Title: PDLIM5 (PDZ and LIM domain 5) in Chlorocebus sabaeus

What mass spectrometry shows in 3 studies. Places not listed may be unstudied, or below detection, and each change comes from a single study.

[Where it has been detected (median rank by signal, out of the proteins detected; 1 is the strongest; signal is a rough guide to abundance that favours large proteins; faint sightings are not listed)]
- COS-7 cells [no. 1900 of 7900 (1 study)]
- Vero E6 cells (Chlorocebus sabaeus with Severe acute respiratory syndrome coronavirus 2) [no. 1600 of 5300 (2 studies, 1400 to 1800)]
- Vero E6 cells [no. 2000 of 6100 (1 study)]